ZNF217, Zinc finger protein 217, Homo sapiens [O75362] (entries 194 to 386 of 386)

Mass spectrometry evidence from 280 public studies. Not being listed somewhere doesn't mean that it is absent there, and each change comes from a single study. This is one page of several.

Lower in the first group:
human A549 cells | influenza A virus infection (18 h) vs mock | 1.6× (n=3)
human Calu-3 cells | SARS-CoV-2 infection (24 h) vs mock | 1.5× (n=3)
10-week cortical organoids differentiated from human induced pluripotent stem cells vs human induced pluripotent stem cells (UCLiOO017-A-1 line) | cortical organoids (IDMA medium) vs undifferentiated iPSCs | quantified only in iPSC (n=3)
human neural stem cells differentiated in culture for 14 days vs human neural stem cells in culture | 14 days of differentiation (PBS) vs undifferentiated | 2.2× (n=3)
human DU145 prostate cancer cells | menadione vs untreated | 1.8× (n=4)
embryoid bodies differentiated from human H9 embryonic stem cells vs human H9 embryonic stem cells | embryoid body differentiation vs undifferentiated stem cells | 1.6× (n=3)
embryoid bodies differentiated from human HS980 embryonic stem cells vs human HS980 embryonic stem cells | embryoid body differentiation vs undifferentiated stem cells | 1.6× (n=3)
human H460 lung cancer cells | TM9SF2 knockdown vs non-targeting shRNA control | 1.7× (n=3)
human HCC827 lung adenocarcinoma cells | gefitinib-resistant HCC827/GR vs parental HCC827 | 2× (n=3)
human HCT116 cells with auxin-inducible degron-tagged UPF1 | auxin-induced UPF1 depletion (18 h) vs DMSO | 1.6× (n=5)
human HCT116 cells with auxin-inducible degron-tagged UPF1 | auxin-induced UPF1 depletion (24 h) vs DMSO | 1.6× (n=4)
human HEK293 cells | COX6B1 knockout vs wild type | 2.4× (n=3)
human HT29 colorectal cancer cells | PHD2 and GSTP1 double knockout vs control | 2.6× (n=3)
human Huh7.5 hepatoma cells transduced with lentivirus | Zika virus infection vs mock, in empty-vector control cells | quantified only in control mock (n=4)
human Huh7.5 hepatoma cells transduced with lentivirus | dengue virus 2 infection vs mock, in empty-vector control cells | 2.9× (n=5)
NP-40-insoluble fraction of human IMR90 lung fibroblasts | replicative senescent vs proliferative | quantified only in Proliferative (n=4)
proliferative early-passage human IMR90 lung fibroblasts | Inflachromene (5 days) vs untreated | 2× (n=3)
proliferative early-passage human IMR90 lung fibroblasts | DMAG-17 (3 days) vs untreated | 2.5× (n=3)
proliferative early-passage human IMR90 lung fibroblasts | serum starvation (0.01% FBS, 1 day) vs complete medium | 2.5× (n=3)
human hiPSC-derived Ngn2-induced neurons vs human hiPSCs | Ngn2-induced neurons (18 days) vs hiPSCs | 130× (n=2)
H9 human embryonic stem cells differentiating into induced neurons by NGN2 induction | day 1 vs day 0 of neuronal differentiation | 2× (n=2)
H9 human embryonic stem cells differentiating into induced neurons by NGN2 induction | day 2 vs day 0 of neuronal differentiation | 3.2× (n=2)
H9 human embryonic stem cells differentiating into induced neurons by NGN2 induction | day 4 vs day 0 of neuronal differentiation | 4.1× (n=2)
H9 human embryonic stem cells differentiating into induced neurons by NGN2 induction | day 6 vs day 0 of neuronal differentiation | 4.2× (n=2); this study has 3 more such comparisons
human iPSC-derived NGN2-induced glial-free excitatory neurons (igNeurons) differentiated from iPSCs | day 40 neurons vs undifferentiated iPSCs | quantified only in iPSC day 0 (n=3)
human iPSC-derived cells carrying doxycycline-inducible NGN2, cultured feeder-free | day 7 of neuronal induction vs undifferentiated iPSCs | quantified only in iPSC (n=3)
human iPSC-derived cells carrying doxycycline-inducible NGN2, cultured feeder-free | day 14 of neuronal induction vs undifferentiated iPSCs | quantified only in iPSC (n=3)
human iPSC-derived cardiomyocytes | day 60 vs day 5 of maturation, cTnC D65A mutant | 19× (n=3)
human iPSC-derived endothelial cells vs human induced pluripotent stem cells | iPSC-derived endothelial cells (day 21) vs undifferentiated iPSCs | 28× (n=3)
human induced pluripotent stem cells differentiated into keratinocytes in culture | day 17 of differentiation vs day 0 | 3.9× (n=5)
human KOLF2.1J iPSCs differentiated into neurons in culture | day 3 of neuronal differentiation vs undifferentiated iPSCs | 2.2× (n=5)
human KOLF2.1J iPSCs differentiated into neurons in culture | day 7 of neuronal differentiation vs undifferentiated iPSCs | 11× (n=5)
human KOLF2.1J iPSCs differentiated into neurons in culture | day 10 of neuronal differentiation vs undifferentiated iPSCs | 33× (n=5)
human KOLF2.1J iPSCs differentiated into neurons in culture | day 28 of neuronal differentiation vs undifferentiated iPSCs | quantified only in day 0 (n=5)
human NGN3-inducible iPSC-derived neurons (NGN3m line) differentiated in culture | day 3 vs day 0 of doxycycline-induced NGN3 differentiation | 2.2× (n=3)
human NGN3-inducible iPSC-derived neurons (NGN3m line) differentiated in culture | day 5 vs day 0 of doxycycline-induced NGN3 differentiation | 3.9× (n=3)
human NGN3-inducible iPSC-derived neurons (NGN3m line) differentiated in culture | day 5 vs day 3 of doxycycline-induced NGN3 differentiation | 1.8× (n=3)
human Ff-I01 iPSCs differentiated into hepatocyte-like cells in 2D culture | day 13 of differentiation vs day 0 iPSCs | 1.6× (n=3)
human Ff-I01 iPSCs differentiated into hepatocyte-like cells in 2D culture | day 21 of differentiation vs day 0 iPSCs | 1.9× (n=3)
immortalized human KM155C25 skeletal muscle satellite cells | differentiation day 2 (48 h) vs proliferating myoblasts (day -1) | 1.4× (n=3)
immortalized human KM155C25 skeletal muscle satellite cells | differentiation day 3 (72 h) vs proliferating myoblasts (day -1) | 1.8× (n=3)
immortalized human KM155C25 skeletal muscle satellite cells | differentiation day 4 (96 h) vs proliferating myoblasts (day -1) | 1.6× (n=3)
human LNCaP cells | compound T (48 h) vs DMSO | 3.6× (n=3)
human MCF-7 breast cancer cells | FGF2 (24 h) vs control | 1.7× (n=3)
human MCF7 breast cancer cells | STARD7 shRNA knockdown vs control shRNA | 1.5× (n=3)
human MDA-MB-231 breast cancer cells | palbociclib (7 days) vs DMSO, in serum-containing medium | 1.6× (n=2)
human MDA-MB-231 breast cancer cells | palbociclib (7 days) vs DMSO, serum-free medium for the last 24 h | 1.6× (n=3)
human MDA-MB-231 triple-negative breast cancer cells | radioresistant vs parental (radiosensitive) | 2.1× (n=3)
human MM.1S multiple myeloma cells | E14 (1 µM, 18 h) vs DMSO | 2.1× (n=4)
human NCI-H660 cells | compound T (48 h) vs DMSO | 2× (n=3)
human OMM2.5 uveal melanoma cells expressing Cas9 with a doxycycline-inducible CDS2 sgRNA | doxycycline-induced CDS2 knockout vs DMSO vehicle | 1.5× (n=3)
human high-grade serous ovarian cancer cells | MEK inhibitor (72 h) vs DMSO | 2.1× (n=3)
human pancreatic ductal adenocarcinoma cells | JWJ-01-306 (5 days) vs DMSO | 1.7× (n=3)
human PaTu-8902 pancreatic cancer cells | 5 uM brequinar (7 days) vs DMSO | 1.6× (n=3)
human PC3 cells | compound T (48 h) vs DMSO | 2.8× (n=3)
human RC-K8 lymphoma cell clones | ZNF217 knockout vs wild type | 2.5× (n=4)
human ReNcell neural stem cells differentiated into neurons | day 3 vs day 0 of neuronal induction, 2D culture | 2.8× (n=2)
human ReNcell neural stem cells differentiated into neurons | day 8 vs day 0 of neuronal induction, 2D culture | 3.6× (n=2)
human ReNcell neural stem cells differentiated into neurons | day 18 vs day 0 of neuronal induction, 2D culture | 3.5× (n=2)
human ReNcell neural stem cells differentiated into neurons | day 3 vs day 0 of neuronal induction, 3D culture | 1.8× (n=2); this study has 2 more such comparisons
human SH-SY5Y neuroblastoma cells | differentiation for 10 days vs undifferentiated, wild type | 7.2× (n=3)
human pluripotent stem cells differentiating into cerebral organoids | 8 days vs 0 min of differentiation | 1.3× (n=4)
undifferentiated human THP-1 monocytic cells | 20 nm ammonium gold nanoparticles (15 µg/mL, 24 h) vs untreated | 2.1× (n=3)
human THP-1 cells | Semliki Forest virus infection vs mock | 3× (n=4)
human THP-1 monocytic cells | 40 nM bis-HTE-dd-cGAMP for 18 h vs untreated | 1.7× (n=4)
PMA-differentiated human THP-1 macrophages | MVA infection (4 h) vs mock-infected (4 h) | 1.6× (n=2)
PMA-differentiated human THP-1 macrophages | MVA infection (12 h) vs mock-infected (12 h) | 3.7× (n=2)
PMA-differentiated human THP-1 macrophages | MVA infection with cytosine arabinoside (12 h) vs mock-infected (12 h) | 3.1× (n=2)
PMA-differentiated human THP-1 macrophages vs human THP-1 cells | PMA-differentiated M0 macrophages vs undifferentiated THP-1 monocytes | 2.1× (n=3)
human naive pluripotent stem cells differentiated in 2D culture toward trophectoderm | 2% DMSO vs N2B27 medium without DMSO | 1.8×
human U2OS osteosarcoma cells | Nutlin-3a (24 h) vs DMSO, in RFX7 knock-out cells | 1.6× (n=10)
chromatin fraction of human U2OS cells | H2O2 (60 min) vs untreated | 1.6× (n=4)
human VL-17A cells (HepG2 derivative overexpressing alcohol dehydrogenase and CYP2E1) | 100 mM ethanol for 48 h vs untreated | 1.7× (n=5)

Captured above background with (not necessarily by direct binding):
RIME pull-downs from human 42D enzalutamide-resistant prostate cancer cells | ARNTL pull-down vs IgG, enzalutamide-resistant 42D cells | quantified only in ARNTL 42D (n=4)
streptavidin pull-downs of biotinylated proteins from human A375 melanoma cells expressing miniTurbo-tagged SOX10 vs streptavidin pull-downs of biotinylated proteins from human A375 melanoma cells expressing nuclear-localized miniTurbo | N-terminal miniTurbo-SOX10 pull-down vs NLS-miniTurbo control | 2.7× (n=3)
streptavidin pull-downs of biotinylated proteins from human A549 cells expressing BRD9-TurboID vs streptavidin pull-downs of biotinylated proteins from human A549 cells expressing mCherry-TurboID | BRD9-TurboID vs mCherry-TurboID control | 3.8× (n=3)
BirA fusion streptavidin pull-downs from human CTV-1 cells | PU.1 ΔQ-BirA vs NLS-BirA | 3.1× (n=3)
streptavidin BioID pull-downs from human HEK293 T-REx Flp-In cells | BirA*-CAPAM pull-down vs BirA* alone | quantified only in CAPAM bait (n=3)
anti-FLAG pull-downs from human HAP1 cells | HDAC1-FLAG pull-down vs control pull-down | 2800× (n=3)
streptavidin pull-downs from human HEK293T cells transiently expressing BirA* fusion proteins | BirA*-LSD1 pull-down vs BirA*-NLS | 91× (n=3)
streptavidin pull-downs from human HEK293T cells transiently expressing BirA* fusion proteins | HDAC1-BirA* pull-down vs BirA*-NLS | 46× (n=3)
streptavidin pull-downs from human HEK293T cells transiently expressing BirA* fusion proteins | BirA*-CoREST1 pull-down vs BirA*-NLS | 220× (n=3)
streptavidin pull-downs from human HEK293T cells transiently expressing BirA* fusion proteins | BirA*-PHF21A pull-down vs BirA*-NLS | 25× (n=3)
streptavidin pull-downs of biotinylated proteins from human HEK293T cells | C-terminal BirA-PAX3-FOXO1 proximity labelling vs BirA alone | quantified only in C-BirA PAX3-FOXO1 (n=4)
streptavidin pull-downs of biotinylated proteins from human HEK293T cells expressing miniTurbo fusions | ZNF746 miniTurbo pull-down (DMSO) vs NLS-miniTurbo control | quantified only in ZNF746 DMSO (n=3)
streptavidin pull-downs of APEX2-labelled proteins from doxycycline-induced human HEK293T cells expressing APEX2 fusion constructs | TTP zinc-finger mutant-APEX2 pull-down vs GFP-APEX2 control | 2.3× (n=3)
anti-GFP pull-downs from nuclear extracts of human K562 cells | GFP-LSD1 pull-down vs control pull-down | 380× (n=3)
streptavidin pull-downs of BioID fusions from human LNCaP cells | FOXA1-BioID vs GFP-BioID | 10× (n=3)
streptavidin pull-downs after antibody-targeted ProtA-Turbo biotinylation in human MCF7 cells | H3K9me3-targeted ProtA-Turbo vs IgG-targeted control | 2.4× (n=3)
streptavidin pull-downs of biotinylated proteins from human MCF7 cells | MAF long isoform-BioID2-HA pull-down vs myc-BioID2 alone | 110× (n=2)
streptavidin pull-downs of biotinylated proteins from human MCF7 cells | MAF short isoform-BioID2-HA pull-down vs myc-BioID2 alone | 100× (n=2)
streptavidin pull-downs of biotinylated proteins from human MCF7 cells | myc-BioID2-MAF long isoform pull-down vs myc-BioID2 alone | 140× (n=2)
streptavidin pull-downs of biotinylated proteins from human MCF7 cells | myc-BioID2-MAF short isoform pull-down vs myc-BioID2 alone | 200× (n=2)
BAR pull-downs from human MCF7 cells | ERα BAR vs no-primary-antibody control | 9.3× (n=3)
RIME pull-downs from human MCF-7 cells | TRIM24 pull-down vs IgG | quantified only in MCF-7 TRIM24 (n=4)
RIME pull-downs from human MCF7 cells | anti-ER pull-down vs rabbit IgG, both Nutlin-treated | 19× (n=4)
streptavidin pull-downs of biotinylated proteins from human MRC-5/hTERT lung fibroblasts expressing TurboID fusions | IRF9-TurboID vs TurboID-GFP, both with IFN-α2 for 120 min | quantified only in IRF9 120 min (n=3)
neutravidin pull-downs of biotinylated proteins from human NB4 cells expressing BirA ligase | C/EBPα p42-BirA vs BirA alone | 15× (n=8)
neutravidin pull-downs of biotinylated proteins from human NB4 cells expressing BirA ligase | C/EBPα p30-BirA vs BirA alone | 6.7× (n=4)
streptavidin pull-downs from human U2OS cells expressing myc-BirA* constructs | myc-BirA*-TLE1 proximity labelling vs myc-BirA* alone | quantified only in TLE1 bait (n=2)
streptavidin pull-downs from human U2OS cells expressing myc-BirA* constructs | myc-BirA*-TLE3 proximity labelling vs myc-BirA* alone | quantified only in TLE3 bait (n=2)
streptavidin pull-downs from human U2OS Flp-In T-REx cells expressing TurboID fusions, induced with tetracycline for 24 h | TurboID-Δ133p53α pull-down vs TurboID alone | 2.8× (n=3)
streptavidin pull-downs from human U2OS Flp-In T-REx cells expressing TurboID fusions, induced with tetracycline for 24 h | TurboID-Δ133p53β pull-down vs TurboID alone | 3.5× (n=3)
streptavidin pull-downs from human U2OS Flp-In T-REx cells expressing TurboID fusions, induced with tetracycline for 24 h | TurboID-Δ40p53α pull-down vs TurboID alone | 3.9× (n=3)

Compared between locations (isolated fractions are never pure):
Homo sapiens | fibroblasts vs iPSCs | 3.4× lower (n=3)
Homo sapiens | foreskin fibroblasts vs H9 embryonic stem cells | 1.9× lower (n=3)
Homo sapiens | foreskin fibroblasts vs HS980 embryonic stem cells | 2× lower (n=3)
Homo sapiens | HT-29 cells vs iPSCs | 1.5× lower (n=3)
human neural stem cells | nucleus vs whole cell input | 2.9× higher (n=4)
human neural stem cells | nucleus vs cytosol | 6.7× higher (n=4)
Homo sapiens | RKO cells vs iPSCs | 6.6× lower (n=3)

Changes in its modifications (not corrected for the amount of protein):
K373 acetylation (O75362): human HAP1 cells | MS-275 (3 µM, 6 h) vs untreated | 1.6× higher (n=3)
K373 acetylation (O75362): human HAP1 cells | MS-275 (3 µM, 24 h) vs untreated | 3.7× higher (n=3)
K373 acetylation (O75362): human HAP1 cells | HDAC2 knockout with catalytically inactive HDAC2 vs wild type | 2.4× higher (n=3)
K373 acetylation (O75362): human HAP1 cells | HDAC3 knockout with catalytically inactive HDAC3 vs wild type | 1.7× higher (n=3)
K613 acetylation (O75362): human HAP1 cells | MS-275 (3 µM, 6 h) vs untreated | 1.4× higher (n=3)
K613 acetylation (O75362): human HAP1 cells | MS-275 (3 µM, 24 h) vs untreated | 2.2× higher (n=3)
K613 acetylation (O75362): human HAP1 cells | HDAC3 knockout with catalytically inactive HDAC3 vs wild type | 1.6× higher (n=3)
K741 acetylation (O75362): human HAP1 cells | MS-275 (3 µM, 24 h) vs untreated | 1.6× higher (n=3)
K741 acetylation (O75362): human HAP1 cells | HDAC3 knockout with catalytically inactive HDAC3 vs wild type | 1.4× higher (n=3)
K853 acetylation (O75362): human HAP1 cells | MS-275 (3 µM, 6 h) vs untreated | 3× higher (n=3)
K853 acetylation (O75362): human HAP1 cells | MS-275 (3 µM, 24 h) vs untreated | 8.1× higher (n=3)
K853 acetylation (O75362): human HAP1 cells | HDAC2 knockout with catalytically inactive HDAC2 vs wild type | 2.1× higher (n=3)
K853 acetylation (O75362): human HAP1 cells | HDAC3 knockout with catalytically inactive HDAC3 vs wild type | 1.7× higher (n=3)
S1004 phosphorylation (O75362): human DLD-1 cells | 10% serum (10 min) vs untreated | 2.6× lower (n=4)
S253 phosphorylation (O75362): human PANC-1 pancreatic carcinoma cells | vvDD-IL2 vaccinia virus infection vs mock | 1.3× lower (n=4)
S321 phosphorylation (O75362): human PANC-1 pancreatic carcinoma cells | vvDD-IL2 vaccinia virus infection vs mock | 1.3× lower (n=4)
S321 phosphorylation (O75362): human pancreatic ductal adenocarcinoma cells | copanlisib plus subasumstat (24 h) vs vehicle control (24 h) | 1.5× lower (n=3)
S327 phosphorylation (O75362): human PANC-1 pancreatic carcinoma cells | vvDD-IL2 vaccinia virus infection vs mock | 1.4× lower (n=4)
S327 phosphorylation (O75362): human pancreatic ductal adenocarcinoma cells | copanlisib plus subasumstat (24 h) vs vehicle control (24 h) | 1.4× lower (n=3)
S329 phosphorylation (O75362): human PANC-1 pancreatic carcinoma cells | vvDD-IL2 vaccinia virus infection vs mock | 1.5× lower (n=4)
S329 phosphorylation (O75362): human pancreatic ductal adenocarcinoma cells | copanlisib plus subasumstat (24 h) vs vehicle control (24 h) | 1.5× lower (n=3)
S405 phosphorylation (ZNF217_F6mut3_c4_del): human RC-K8 lymphoma cell clones | ZNF217 knockout vs wild type | 3.7× lower (n=4)
S407 phosphorylation (O75362): human 5637 bladder cancer cells | hypoxia and glucose deprivation vs normoxia and glucose-replete | 1.9× lower (n=3)
S407 phosphorylation (O75362): human NCI-H358 lung cancer cells | MRTX1257 (72 h) vs DMSO | 1.4× lower (n=4)
S407 phosphorylation (O75362): human OVCAR5 ovarian cancer cells | cisplatin for 24 h vs untreated, V5 control cells | 2× lower (n=4)
S407 phosphorylation (O75362): human PANC-1 pancreatic carcinoma cells | vvDD-IL2 vaccinia virus infection vs mock | 1.8× lower (n=4)
S407 phosphorylation (O75362): human pluripotent stem cells differentiating into cerebral organoids | 8 days vs 0 min of differentiation | 1.6× lower (n=4)
S441 phosphorylation (O75362): human OVCAR5 ovarian cancer cells | cisplatin for 24 h vs untreated, V5 control cells | 2.2× higher (n=4)
S441 phosphorylation (O75362): human OVCAR5 ovarian cancer cells | cisplatin for 24 h vs untreated, V5-CT45 cells | 4.2× higher (n=4)
S441 and/or S445 phosphorylation (O75362): human SW-480 colorectal adenocarcinoma cells | LB-100 (4 µM, 12 h) vs untreated | 1.7× lower (n=4)
S445 phosphorylation (O75362): human OVCAR5 ovarian cancer cells | cisplatin for 24 h vs untreated, V5-CT45 cells | 4.1× higher (n=4)
S568 phosphorylation (ZNF217_F6mut3_c4_del): human RC-K8 lymphoma cell clones | ZNF217 knockout vs wild type | 1.9× lower (n=4)
S570 phosphorylation (O75362): human MIA PaCa-2 pancreatic cancer cells | MRTX1257 (24 h) vs DMSO | 2.5× lower (n=4)
S570 phosphorylation (O75362): human OVCAR5 ovarian cancer cells | cisplatin for 24 h vs untreated, V5 control cells | 1.9× lower (n=4)
S570 phosphorylation (O75362): human OVCAR5 ovarian cancer cells | cisplatin for 24 h vs untreated, V5-CT45 cells | 2× lower (n=4)
S570 phosphorylation (O75362): human PANC-1 pancreatic carcinoma cells | vvDD-IL2 vaccinia virus infection vs mock | 1.7× lower (n=4)
S570 phosphorylation (O75362): human pancreatic ductal adenocarcinoma cells | copanlisib (24 h) vs vehicle control (24 h) | 2× lower (n=3)
S570 phosphorylation (O75362): human pancreatic ductal adenocarcinoma cells | copanlisib plus subasumstat (24 h) vs vehicle control (24 h) | 2.1× lower (n=3)
S570 phosphorylation (O75362): human retinal pigment epithelial cells | okadaic acid vs untreated | 1.4× lower (n=3)
S570 phosphorylation (O75362): human RPE1 epithelial cells | DYRK1B-SFB overexpression (doxycycline, 36 h) vs DYRK1B control line | 2.8× lower (n=2)
S570 phosphorylation (O75362): human pluripotent stem cells differentiating into cerebral organoids | 4 days vs 0 min of differentiation | 1.5× lower (n=4)
S570 phosphorylation (O75362): human pluripotent stem cells differentiating into cerebral organoids | 8 days vs 0 min of differentiation | 2.6× lower (n=4)
S570 phosphorylation (O75362): human SW837 colorectal cancer cells | MRTX1257 (24 h) vs DMSO | 1.6× lower (n=4)
S570 phosphorylation (O75362): human SW837 colorectal cancer cells | MRTX1257 (72 h) vs DMSO | 1.3× lower (n=4)
S593 phosphorylation (O75362): human PANC-1 pancreatic carcinoma cells | vvDD-IL2 vaccinia virus infection vs mock | 1.7× lower (n=4)
S593 phosphorylation (O75362): human pancreatic ductal adenocarcinoma cells | copanlisib plus subasumstat (24 h) vs vehicle control (24 h) | 1.7× lower (n=3)
S593 phosphorylation (O75362): human pluripotent stem cells differentiating into cerebral organoids | 8 days vs 0 min of differentiation | 1.6× lower (n=4)
S662 phosphorylation (O75362): human 5637 bladder cancer cells | hypoxia and glucose deprivation vs normoxia and glucose-replete | quantified only in 5637 normoxia (n=3)
S662 phosphorylation (O75362): human MIA PaCa-2 pancreatic cancer cells | MRTX1257 (24 h) vs DMSO | 1.4× lower (n=4)
S662 phosphorylation (O75362): human OVCAR5 ovarian cancer cells | cisplatin for 24 h vs untreated, V5-CT45 cells | 2.2× lower (n=4)
S662 phosphorylation (O75362): human pluripotent stem cells differentiating into cerebral organoids | 8 days vs 0 min of differentiation | 1.5× lower (n=4)
S793 phosphorylation (ZNF217_F6mut3_c4_del): human RC-K8 lymphoma cell clones | ZNF217 knockout vs wild type | 2.7× lower (n=4)
S795 phosphorylation (O75362): human 59M ovarian cancer cells | CT45 siRNA vs control siRNA, untreated | 2.4× lower (n=4)
S795 phosphorylation (O75362): human NCI-H358 lung cancer cells | MRTX1257 (24 h) vs DMSO | 1.4× lower (n=4)
S795 phosphorylation (O75362): human PANC-1 pancreatic carcinoma cells | vvDD-IL2 vaccinia virus infection vs mock | 1.3× lower (n=4)
S795 phosphorylation (O75362): human pancreatic ductal adenocarcinoma cells | copanlisib (24 h) vs vehicle control (24 h) | 1.7× lower (n=3)
S795 phosphorylation (O75362): human pancreatic ductal adenocarcinoma cells | copanlisib plus subasumstat (24 h) vs vehicle control (24 h) | 1.9× lower (n=3)
S795 phosphorylation (O75362): human pluripotent stem cells differentiating into cerebral organoids | 8 days vs 0 min of differentiation | 1.7× lower (n=4)
S846 phosphorylation (ZNF217_F6mut3_c4_del): human RC-K8 lymphoma cell clones | ZNF217 knockout vs wild type | 2.8× lower (n=4)
S848 phosphorylation (O75362): human BL-2 Burkitt lymphoma cells | 30 min anti-IgM stimulation vs unstimulated, both with DMSO solvent | 1.4× lower (n=2)
S848 phosphorylation (O75362): human MIA PaCa-2 pancreatic cancer cells | MRTX1257 (24 h) vs DMSO | 1.6× lower (n=4)
S848 phosphorylation (O75362): human OVCAR5 ovarian cancer cells | cisplatin for 24 h vs untreated, V5-CT45 cells | 1.7× lower (n=4)
S848 phosphorylation (O75362): human PANC-1 pancreatic carcinoma cells | vvDD-IL2 vaccinia virus infection vs mock | 1.5× lower (n=4)
S848 phosphorylation (O75362): human RPE-1 retinal pigment epithelial cells | DYRK1A(WT)-SFB overexpression vs parental | 1.5× lower (n=4)
S848 phosphorylation (O75362): human RPE-1 retinal pigment epithelial cells | kinase-dead DYRK1A(K188R)-SFB vs wild-type DYRK1A-SFB overexpression | 1.5× higher (n=4)
S848 phosphorylation (O75362): human pluripotent stem cells differentiating into cerebral organoids | 8 days vs 0 min of differentiation | 2.2× lower (n=4)
S974 phosphorylation (O75362): human BL-2 Burkitt lymphoma cells | 30 min anti-IgM stimulation vs unstimulated, both with DMSO solvent | 1.5× higher (n=2)
S974 phosphorylation (O75362): human cardiac myocytes (HCM) in culture | 10% serum (10 min) vs untreated | 8.2× higher (n=4)
S974 phosphorylation (O75362): human DLD-1 cells | 10% serum (10 min) vs untreated | 480× higher (n=4)
S974 phosphorylation (O75362): human HaCaT cells | 10% serum (10 min) vs untreated | 63× higher (n=4)
S974 phosphorylation (O75362): human HepG2 cells | 10% serum (10 min) vs untreated | 39× higher (n=4)
S974 phosphorylation (O75362): human MIA PaCa-2 cells | 10% serum (10 min) vs untreated | 3.5× higher (n=4)
S974 phosphorylation (O75362): human ML-1 cells | 10% serum (10 min) vs untreated | 24× higher (n=4)
T322 phosphorylation (O75362): human PANC-1 pancreatic carcinoma cells | vvDD-IL2 vaccinia virus infection vs mock | 1.4× lower (n=4)
T322 phosphorylation (O75362): human pancreatic ductal adenocarcinoma cells | copanlisib plus subasumstat (24 h) vs vehicle control (24 h) | 1.4× lower (n=3)
T409 phosphorylation (O75362): human RPE1 epithelial cells | DYRK1B-SFB overexpression (doxycycline, 36 h) vs DYRK1B control line | 1.3× lower (n=2)
T568 phosphorylation (O75362): human NCI-H358 lung cancer cells | MRTX1257 (24 h) vs DMSO | 1.7× lower (n=4)
T568 phosphorylation (O75362): human MIA PaCa-2 pancreatic cancer cells | MRTX1257 (24 h) vs DMSO | 2.5× lower (n=4)
T568 phosphorylation (O75362): human SW837 colorectal cancer cells | MRTX1257 (24 h) vs DMSO | 1.6× lower (n=4)
T648 phosphorylation (O75362): human DLD-1 cells | 10% serum (10 min) vs untreated | 9.6× lower (n=4)
T648 phosphorylation (O75362): human NCI-H358 lung cancer cells | MRTX1257 (72 h) vs DMSO | 1.5× lower (n=4)
T648 phosphorylation (O75362): human pluripotent stem cells differentiating into cerebral organoids | 8 days vs 0 min of differentiation | 1.6× lower (n=4)